Title: Catenin beta like 1 (CTNNBL1), Gallus gallus [A0A8V0YTB7]

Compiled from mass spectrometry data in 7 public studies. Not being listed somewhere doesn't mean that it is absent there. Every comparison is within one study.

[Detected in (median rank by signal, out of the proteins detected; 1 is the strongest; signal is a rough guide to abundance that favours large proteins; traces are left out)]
- chondrogenic micromass culture	no. 920 of 5900 (1 study)
- midbrain	no. 910 of 5800 (1 study)
- DT40 cells	no. 1100 of 5100 (2 studies, 800 to 1400)
- liver	no. 1600 of 5300 (1 study)
- brain	no. 2100 of 6300 (1 study)

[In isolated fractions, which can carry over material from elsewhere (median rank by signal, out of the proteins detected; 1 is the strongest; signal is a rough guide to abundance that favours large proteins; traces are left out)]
- DT40 cells, chromatin	no. 530 of 4200 (1 study)

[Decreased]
- day 6 vs day 1 of chondrogenic culture [chondrogenic micromass cultures from chicken embryonic limb bud chondroprogenitor cells]: 1.9x (n=3)

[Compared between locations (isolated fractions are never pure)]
- migrasomes (collagen) vs cell body [Gallus gallus embryo cells]: 1.8x lower (n=3)
- migrasomes (trypsin) vs cell body [Gallus gallus embryo cells]: 1.8x lower (n=2)